Ctdsp1 – Carboxy-terminal domain RNA polymerase II polypeptide A small phosphatase 1, Mus musculus [P58466]

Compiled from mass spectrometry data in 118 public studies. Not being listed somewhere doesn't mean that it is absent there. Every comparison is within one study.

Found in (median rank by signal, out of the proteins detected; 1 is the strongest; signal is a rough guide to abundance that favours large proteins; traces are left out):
• colon (Mus musculus with Citrobacter rodentium)	rank 1500 of 4700 (1 study)
• kidney glomerulus	rank 2500 of 8800 (1 study)
• glomeruli	rank 2900 of 9700 (1 study)
• pancreatic cancer cells	rank 2600 of 7100 (1 study)
• liver-recruited macrophages	rank 2200 of 4600 (1 study)
• peritoneal macrophages	rank 3000 of 6800 (1 study)
• γδT17 cells	rank 2900 of 6100 (1 study)
• bone marrow monocytes	rank 2400 of 4100 (1 study)
• submandibular gland	rank 2400 of 3900 (1 study)
• bone marrow neutrophils	rank 2500 of 4200 (1 study)
• sublingual gland	rank 2500 of 3900 (1 study)
• splenic red pulp macrophages	rank 3200 of 6400 (1 study)
• sciatic nerve	rank 3300 of 7000 (3 studies, 3000 to 3300)
• spinal cord stem cell cultures	rank 3500 of 7700 (1 study)
• lung	rank 3300 of 6800 (10 studies, middle half 2700 to 3500)
• glomerulus	rank 3200 of 6300 (3 studies, 2500 to 3500)
• lung neutrophils	rank 2600 of 4000 (2 studies, 2400 to 2800)
• liver sinusoidal endothelial cells	rank 3300 of 6500 (1 study)
• colon epithelium (Mus musculus with Citrobacter rodentium)	rank 3400 of 6300 (1 study)
• bone marrow inflammatory monocytes	rank 3500 of 6700 (1 study)
• cultured microglia	rank 3600 of 7000 (1 study)
• intestine	rank 3800 of 7800 (2 studies, 3700 to 3900)
• NIH-3T3 cells	rank 3600 of 6800 (1 study)
• Hepa 1-6 cells	rank 3900 of 7800 (1 study)
• embryonic fibroblasts	rank 3800 of 7300 (4 studies, 3100 to 5900)
• hepatocytes	rank 3600 of 6600 (3 studies, 2400 to 3700)
• MEF cells	rank 3200 of 5100 (1 study)
• bone marrow-derived macrophages	rank 3600 of 6400 (2 studies, 3600 to 3700)
• hematopoietic progenitor cells	rank 3700 of 6600 (1 study)
• gonadal white adipocytes	rank 4000 of 7600 (1 study)
• kidney	rank 3800 of 6800 (9 studies, middle half 3100 to 4400)
• J774A.1 cells	rank 3600 of 5900 (1 study)
• liver	rank 3700 of 6400 (27 studies, middle half 3300 to 4200)
• fibroblasts	rank 4200 of 7900 (1 study)
• spleen	rank 4200 of 8100 (5 studies, 3200 to 4900)
• cardiomyocytes	rank 3600 of 5800 (2 studies, 3000 to 4200)
• embryo head	rank 4100 of 7400 (1 study)
• hippocampus	rank 4000 of 6800 (1 study)
• stomach	rank 4300 of 7700 (3 studies, 3800 to 4800)
• gonadal adipose tissue	rank 4000 of 6400 (1 study)
• pelvis	rank 3900 of 6100 (1 study)
• subcutaneous white adipose tissue	rank 4000 of 6100 (3 studies, 3700 to 4800)
• femur	rank 4000 of 6200 (1 study)
• kidney tubules	rank 4000 of 6100 (2 studies, 3900 to 4100)
• skeletal muscle	rank 4500 of 7500 (2 studies, 4100 to 4800)
• cortex	rank 4200 of 6700 (1 study)
• ML-1 cells	rank 4300 of 7000 (1 study)
• CD8 T cells	rank 4300 of 6700 (3 studies, 3900 to 4300)
• thoracic aorta	rank 4600 of 7900 (1 study)
• C2C12 cells	rank 4400 of 7200 (1 study)
• immortalized bone marrow-derived macrophages	rank 4100 of 6300 (1 study)
• neural progenitor cells	rank 4200 of 6300 (1 study)
• hepatoma cells	rank 4900 of 8600 (1 study)
• thymus	rank 4700 of 7900 (2 studies, 3900 to 5500)
• colon	rank 5000 of 8800 (3 studies, 3300 to 5600)
• CD4+ T cells	rank 4600 of 7500 (2 studies, 4300 to 5000)
• small intestine	rank 4400 of 6900 (1 study)
• large intestine	rank 4600 of 7300 (1 study)
• adipose tissue	rank 4300 of 6500 (1 study)
• dorsal root ganglion	rank 5000 of 7900 (3 studies, 3700 to 6800)
• microglia	rank 5000 of 7700 (2 studies, 3900 to 6000)
• colon epithelial cells	rank 4700 of 6800 (1 study)
• subcutaneous adipose tissue	rank 5400 of 8700 (1 study)
• spinal cord macrophages	rank 5300 of 8400 (1 study)
• IMG microglial cells	rank 5300 of 8100 (1 study)
• visceral adipose tissue	rank 5500 of 8700 (1 study)
• pancreas	rank 5300 of 7900 (1 study)
• testis	rank 6000 of 9600 (2 studies, 4900 to 7100)
• brain	rank 6000 of 8900 (2 studies, 5800 to 6200)

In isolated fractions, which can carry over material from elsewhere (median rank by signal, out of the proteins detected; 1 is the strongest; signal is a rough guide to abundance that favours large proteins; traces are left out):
• lung, nuclear extract	rank 1500 of 7400 (1 study)

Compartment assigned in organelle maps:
• plasma membrane (UniProt gives nucleus)	E14TG2a cells

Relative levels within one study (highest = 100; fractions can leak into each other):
• cultured microglia 100, microglia 12, BV-2 cells 6
• sciatic nerve 100, paw skin 58, dorsal root ganglion 54, dorsal spinal cord 33
• fractions of 4T1 cells: small extracellular vesicles 100, large extracellular vesicles 56, motile vesicles 40, blebbisomes 29, down to 2800 g pellet 23

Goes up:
• 32 °C vs 37 °C, both in 350 mOsm/l medium [quiescent primary lung fibroblasts from mice, grown to confluence in culture]: 1.4x (n=2)

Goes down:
• anti-CD40 + IL-4 (40 h) vs naive [B cells purified from lymph nodes of adult C57BL/6 mice]: 2.2x (n=3)
• anti-IgM + anti-CD40 (40 h) vs naive [B cells purified from lymph nodes of adult C57BL/6 mice]: 2.1x (n=3)
• anti-IgM + anti-CD40 + IL-4 (40 h) vs naive [B cells purified from lymph nodes of adult C57BL/6 mice]: 5.5x (n=3)
• anti-IgM + IL-4 (40 h) vs naive [B cells purified from lymph nodes of adult C57BL/6 mice]: 4.8x (n=3)
• FOXK1 overexpression vs empty vector, non-stimulated [primary CD4+ T cells from mice transduced with a Foxk1 vector vs primary CD4+ T cells from mice transduced with an empty vector]: 1.7x (n=4)
• CD3/CD28 activation for 24 h vs non-stimulated, empty vector [primary CD4+ T cells from mice transduced with an empty vector]: 1.6x (n=4)
• CD3/CD28 activation for 48 h vs non-stimulated, empty vector [primary CD4+ T cells from mice transduced with an empty vector]: 1.8x (n=4)
• day 3 vs day 0 of reprogramming, wild-type [mouse embryonic fibroblasts and early iPSC colonies during reprogramming with Yamanaka factors]: 2.4x (n=3)
• day 3 vs day 0 of reprogramming, CYLD-deficient [mouse embryonic fibroblasts and early iPSC colonies during reprogramming with Yamanaka factors]: 1.9x (n=3)
• medium from Atg7 knockout adipocytes vs medium from wild type adipocytes, both on high-fat diet [medium conditioned for 24 h by gonadal white adipose tissue adipocytes from high-fat-diet-fed mice]: 1.8x (n=4)
• liver-specific Lonp1 knockout vs wild type [liver of mice]: 1.7x (n=3)
• bleomycin-induced fibrosis at day 28 vs healthy day 0 [lung tissue of mice]: 1.7x (n=4)

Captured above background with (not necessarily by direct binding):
• hydroxylamine-treated vs no-hydroxylamine control, untreated cells [acyl-biotin exchange pull-downs from immortalized mouse bone marrow-derived macrophages]: quantified only in untreated HA+ (n=3)
• hydroxylamine-treated vs no-hydroxylamine control, LPS-stimulated cells [acyl-biotin exchange pull-downs from immortalized mouse bone marrow-derived macrophages]: quantified only in LPS HA+ (n=3)

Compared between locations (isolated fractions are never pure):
• MoVes vs small EVs [extracellular vesicles from mouse 4T1 breast cancer cells]: 2.2x lower (n=3)
• MoVes vs large EVs [extracellular vesicles from mouse 4T1 breast cancer cells]: 1.6x lower (n=3)
• lung vs kidney [Mus musculus]: quantified only in lung (n=3)
• lung vs liver, ZT7 [Mus musculus nuclear extract]: 5.4x higher (n=3)
• lung vs liver, ZT10 [Mus musculus nuclear extract]: 3.6x higher (n=3)
• TIS vs parental cell lysate [Mus musculus T-cell blasts]: quantified only in CD4 TIS (n=3)
• exosomes vs parental cell lysate [Mus musculus T-cell blasts]: quantified only in CD8 exosomes (n=3)